**TMEM9B affinity purification from mouse brain membranes: wild-type versus Tmem9b knockout**

Detergent-solubilized mouse brain membranes were incubated with antibodies against TMEM9B, a small transmembrane protein closely related to TMEM9. The same antibodies were also applied to brain membranes from Tmem9b knockout mice to reveal proteins captured independently of the target. ClC-3, ClC-4 and ClC-5 are chloride/proton exchangers on endosomes, and the study proposes TMEM9 and TMEM9B as their β-subunits.

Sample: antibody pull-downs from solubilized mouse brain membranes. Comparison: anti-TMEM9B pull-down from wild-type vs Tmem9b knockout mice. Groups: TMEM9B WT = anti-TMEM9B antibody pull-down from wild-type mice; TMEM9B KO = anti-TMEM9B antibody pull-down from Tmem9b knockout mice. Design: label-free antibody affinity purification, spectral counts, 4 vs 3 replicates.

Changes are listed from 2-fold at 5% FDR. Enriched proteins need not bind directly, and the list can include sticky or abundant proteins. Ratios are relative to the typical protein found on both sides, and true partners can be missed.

Of 1355 proteins tested, 4 were enriched.

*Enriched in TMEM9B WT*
Clcn4 (H(+)/Cl(-) exchange transporter 4): 27×; Tmem9b (Transmembrane protein 9B): 16×; Clcn3 (H(+)/Cl(-) exchange transporter 3): 12×.

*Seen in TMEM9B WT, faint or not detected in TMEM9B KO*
Clcn5 (H(+)/Cl(-) exchange transporter 5): 4/4 replicates.

Besides TMEM9B itself, the proteins enriched from wild-type brain include the endosomal exchangers ClC-3, ClC-4 and ClC-5. This fits assembly of TMEM9B with these CLCs. ClC-5 is expressed at low levels in brain and is detected only in the wild-type pull-downs.